== CCDC102A (Coiled-coil domain-containing protein 102A), Homo sapiens [Q96A19] ==

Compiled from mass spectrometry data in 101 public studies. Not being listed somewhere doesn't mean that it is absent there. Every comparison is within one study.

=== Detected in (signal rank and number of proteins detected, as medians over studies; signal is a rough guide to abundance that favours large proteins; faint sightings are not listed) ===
- NT2-D1 cells	no. 1100 of 5000 (1 study)
- HFFF-TERT fibroblasts (Homo sapiens with human cytomegalovirus)	no. 1900 of 7300 (1 study)
- blastocyst	no. 2300 of 5800 (1 study)
- mesangial cells	no. 2800 of 6800 (1 study)
- thyroid gland	no. 2300 of 4000 (1 study)
- K029A cells	no. 3400 of 6300 (1 study)
- KBM-7 cells	no. 3800 of 7500 (1 study)
- ERα-CALUX cells	no. 3000 of 4700 (1 study)
- choroid plexus organoids	no. 3500 of 6300 (1 study)
- mesenchymal stem cells	no. 3900 of 7500 (1 study)
- OPM-2 cells	no. 4100 of 8100 (1 study)
- RC-K8 cells	no. 4100 of 7800 (1 study)
- JHOC-5 cells	no. 3300 of 5100 (1 study)
- U2OS cells	no. 4200 of 7600 (7 studies, 2700 to 6500)
- MD55A3 cells	no. 4200 of 7700 (1 study)
- A-498 cells	no. 4200 of 7400 (1 study)
- MIA PaCa-2 cells	no. 4000 of 6500 (2 studies, 3200 to 4700)
- soleus muscle	no. 3800 of 5800 (1 study)
- cerebral organoids	no. 3900 of 6100 (1 study)
- HEK293T cells	no. 4400 of 7800 (4 studies, 3000 to 5700)
- A549 cells	no. 4400 of 7600 (8 studies, middle half 4100 to 4900)
- embryoid bodies	no. 4300 of 7200 (1 study)
- GAMG cells	no. 4100 of 6600 (1 study)
- cancer cell lines	no. 4400 of 7300 (1 study)
- synovial membrane	no. 4300 of 7000 (1 study)
- NCI-H2030 cells	no. 4700 of 7900 (1 study)
- LP-1 cells	no. 4800 of 8100 (1 study)
- HEK293 cells	no. 4600 of 7300 (2 studies, 3400 to 5700)
- MEL202 R625G-DEG cells	no. 4800 of 7900 (1 study)
- MFM223 and MDA-MB-231 cells	no. 4500 of 6900 (1 study)
- mammary xenograft tumor (Homo sapiens with Mus musculus)	no. 4900 of 8100 (1 study)
- kidney	no. 4400 of 6400 (1 study)
- MM.1S cells	no. 4800 of 7600 (2 studies, 4700 to 4900)
- OVCAR-8 cells	no. 4500 of 6600 (1 study)
- BT-549 cells	no. 4700 of 7200 (2 studies, 4700 to 4800)
- CD34+ hematopoietic stem/progenitor cells	no. 4700 of 7000 (1 study)
- HFFF2 cells	no. 4600 of 6700 (1 study)
- A2780 cells	no. 4800 of 7300 (1 study)
- GSC456 glioblastoma stem cells	no. 4800 of 7000 (1 study)
- foreskin fibroblasts	no. 4800 of 7200 (1 study)
- SH-SY5Y cells	no. 5400 of 8900 (2 studies, 5000 to 5800)
- JJN-3 cells	no. 5400 of 8400 (1 study)
- HUVEC	no. 5400 of 8500 (1 study)
- lentoid bodies	no. 5500 of 8700 (1 study)
- pancreatic tumor	no. 5400 of 8200 (2 studies, 5300 to 5600)
- BT-20 cells	no. 5500 of 8100 (1 study)
- kidney tubular epithelial cells	no. 5900 of 9200 (1 study)
- ARPE-19 cells	no. 5800 of 8300 (1 study)
- MDA-MB-468 cells	no. 6700 of 11000 (1 study)
- 1321N1 cells	no. 6700 of 11000 (1 study)
- PC-3 cells	no. 6200 of 9000 (1 study)
- lymphoma cell lines	no. 6300 of 9100 (1 study)
- Huh7 cells	no. 7200 of 11000 (1 study)

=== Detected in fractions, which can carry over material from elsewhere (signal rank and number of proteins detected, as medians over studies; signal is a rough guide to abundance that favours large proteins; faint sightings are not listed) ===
- KE-37 cells, centrosomes	no. 500 of 3000 (1 study)

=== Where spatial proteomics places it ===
- cytosol, including cytoskeleton	HCC827 cells
- cytosol	HEK293 cells

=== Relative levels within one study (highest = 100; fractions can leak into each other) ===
- autonomic ganglia cancer cell lines 100, pleura cancer cell lines 63, bone cancer cell lines 43, endometrium cancer cell lines 41, down to biliary tract cancer cell lines 17
- HCC1937 cells 100, HCC1187 cells 85, BT-549 cells 78, HCC1954 cells 76, down to HCC70 cells 43
- HCC38 cells 100, MDA-MB-157 cells 89, CAL-51 cells 88, BT-20 cells 87, down to MCF7 cells 47
- HCC1937 cells 100, MDA-MB-468 cells 58, BT-549 cells 58, SUM185PE cells 39, down to HCC2157 cells 30
- HPB-ALL cells 100, TALL-104 cells 78, COG-LL-317 cells 72, MOLT-14 cells 64, down to COG-LL-394h cells 15

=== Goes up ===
- embryoid bodies vs iPSCs — embryoid bodies differentiated from human hi12 iPSCs vs human hi12 induced pluripotent stem cells — 1.6× (n=3)
- chronic heat stress 39 °C for 1 day vs 37 °C, wild type — human HEK293T cells — 11× (n=3)
- chronic heat stress 39 °C for 4 days vs 37 °C, wild type — human HEK293T cells — 9.7× (n=3)
- chronic heat stress 39 °C for 4 days vs 37 °C, Hsp90α knockout — human HEK293T cells — 2.2× (n=3)
- MG132 (from 2 h after infection) vs no MG132, in vaccinia virus infection at 12 h — human HFFF-TERT fibroblasts — 1.4× (n=3)
- day 1 vs day 0 of neuronal differentiation — H9 human embryonic stem cells differentiating into induced neurons by NGN2 induction — 1.5× (n=2)
- day 2 vs day 0 of neuronal differentiation — H9 human embryonic stem cells differentiating into induced neurons by NGN2 induction — 1.8× (n=2)
- day 4 vs day 0 of neuronal differentiation — H9 human embryonic stem cells differentiating into induced neurons by NGN2 induction — 1.7× (n=2)
- day 6 vs day 0 of neuronal differentiation — H9 human embryonic stem cells differentiating into induced neurons by NGN2 induction — 1.6× (n=2)
- day 17 of differentiation vs day 0 — human induced pluripotent stem cells differentiated into keratinocytes in culture — 1.8× (n=5)
- chronic BRAF-inhibitor resistant vs parental, both DMSO-treated — human K029A melanoma cells — 3.4× (n=3)
- day 8 vs day 0 of neuronal induction, 2D culture — human ReNcell neural stem cells differentiated into neurons — 1.4× (n=2)
- CTCF degradation by IAA (24 h) vs untreated — human SEM B-cell acute lymphoblastic leukemia cells carrying an auxin-inducible degron on CTCF — 1.4× (n=3)
- CTCF degradation by IAA (48 h) vs untreated — human SEM B-cell acute lymphoblastic leukemia cells carrying an auxin-inducible degron on CTCF — 1.6× (n=3)

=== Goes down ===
- riboflavin-deficient vs 1 µM riboflavin medium, 96 h — human A375 melanoma cells — 1.9× (n=5)
- riboflavin-deficient vs 1 µM riboflavin medium, 144 h — human A375 melanoma cells — 2.3× (n=5)
- adrenocortical tumour vs normal adrenal tissue — adrenal gland tissue from children — 1.8× (n=32)
- BI03058451 (1 µM, 24 h) vs DMSO — human HEK293 cells — 1.8× (n=3)
- cycloheximide (100 µg/ml, 24 h) vs DMSO — human HEK293 cells — 1.5× (n=3)
- CC-885 (1 µM, 24 h) vs DMSO — human HEK293 cells — 1.5× (n=3)
- day 10 vs day 0 of neuronal differentiation — H9 human embryonic stem cells differentiating into induced neurons by NGN2 induction — 1.4× (n=2)
- day 12 vs day 0 of neuronal differentiation — H9 human embryonic stem cells differentiating into induced neurons by NGN2 induction — 2× (n=2)
- iPSC 201B7 vs parental dermal fibroblasts — human induced pluripotent stem cells 201B7 vs human dermal fibroblasts HDF1388 in culture — quantified only in Fibroblasts (n=3)
- erdafitinib-resistant vs parental — human JMSU1 bladder cancer cells — 1.5× (n=3)
- WEHI-092 (10 µM, 24 h) vs DMSO — human MDA-MB-231 breast cancer cells — 1.9× (n=5)
- WEHI-092 (24 h) vs DMSO — human MDA-MB-231 breast cancer cells — 1.9× (n=5)
- IFN-γ (48 h) vs no IFN-γ, both with PTP4A1 siRNA — human NCI-H1944 lung adenocarcinoma cells — 1.3× (n=3)
- CDS2 knockout vs control sgRNA — human NCI-H2030 lung cancer cells — 1.6× (n=4)
- compound T (48 h) vs DMSO — human PC3 cells — 1.5× (n=3)
- day 18 vs day 0 of neuronal induction, 3D culture — human ReNcell neural stem cells differentiated into neurons — 2.2× (n=2)
- H2O2 (60 min) vs untreated — chromatin fraction of human U2OS cells — 1.6× (n=4)

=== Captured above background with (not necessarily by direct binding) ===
- RAF1 catalytic domain-TurboID vs GFP-TurboID, both amino acid starved for 30 min — streptavidin pull-downs of biotinylated proteins from human cells with doxycycline-inducible TurboID fusions — 2× (n=3)
- FLAG-TurboID-UPF1 vs FLAG-TurboID alone, in SMG7 knockout cells — streptavidin pull-downs of biotinylated proteins from human Flp-In T-REx 293 cells expressing FLAG-TurboID constructs — quantified only in UPF1 SMG7 KO (n=3)
- HA-miniTurboID-DPP9 S730A pull-down vs cells without bait, both with thapsigargin — streptavidin pull-downs of biotinylated proteins from human HEK293 DPP9 knockout Flp-In T-REx cells — quantified only in mTB-DPP9 S730A bait (n=2)
- miniTurbo-CSNK1G1 (30 min biotin) vs miniTurbo-V5 alone (60 min biotin) — streptavidin pull-downs from human HEK293T cells — quantified only in CK1γ1 bait (n=3)
- miniTurbo-CSNK1G3 (30 min biotin) vs miniTurbo-V5 alone (60 min biotin) — streptavidin pull-downs from human HEK293T cells — quantified only in CK1γ3 bait (n=3)
- TurboID::SQSTM1 pull-down vs TurboID alone — streptavidin pull-downs of biotinylated proteins from human HEK-293T cells transduced with lentiviral constructs — 11× (n=4)
- TurboID-TRIM52 pull-down vs TurboID-EGFP pull-down, both with epoxomicin — streptavidin pull-downs of biotinylated proteins from human RKO cells expressing TurboID-TRIM52 vs streptavidin pull-downs of biotinylated proteins from human RKO cells expressing TurboID-EGFP — quantified only in TRIM52 epoxomicin (n=3)
- MX2-TurboID fusion vs TurboID released from MX2 (T2A control), no interferon — streptavidin pull-downs of biotinylated proteins from human U87-MG cells expressing doxycycline-induced MX2 constructs with TurboID — 2.1× (n=4)

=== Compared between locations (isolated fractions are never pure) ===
- HepG2 cells vs PH5CH hepatocytes — Homo sapiens — 4.3× lower (n=3)

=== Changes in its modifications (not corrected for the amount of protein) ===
- S12 phosphorylation (Q96A19): glucagon vs vehicle — human hepatocellular carcinoma cells, phosphopeptide-enriched — 2× lower (n=4)
- S12 phosphorylation (Q96A19): PIM3 overexpression vs control — human liver cancer cells — 1.6× higher (n=3)
- S12 phosphorylation (Q96A19): cisplatin for 24 h vs untreated, V5-CT45 cells — human OVCAR5 ovarian cancer cells — 1.9× lower (n=4)
- S26 and/or S28 phosphorylation (Q96A19): cisplatin for 24 h vs untreated, V5 control cells — human OVCAR5 ovarian cancer cells — quantified only in V5 untreated (n=4)
- S28 phosphorylation (Q96A19): 10% serum (10 min) vs untreated — human cardiac myocytes (HCM) in culture — 1.6× lower (n=4)
- S28 phosphorylation (Q96A19): copanlisib (24 h) vs vehicle control (24 h) — human pancreatic ductal adenocarcinoma cells — 1.8× lower (n=3)
- S28 phosphorylation (Q96A19): copanlisib plus subasumstat (24 h) vs vehicle control (24 h) — human pancreatic ductal adenocarcinoma cells — 1.8× lower (n=3)
- S28 phosphorylation (Q96A19): DYRK1B-SFB overexpression (doxycycline, 36 h) vs DYRK1B control line — human RPE1 epithelial cells — 2.3× higher (n=2)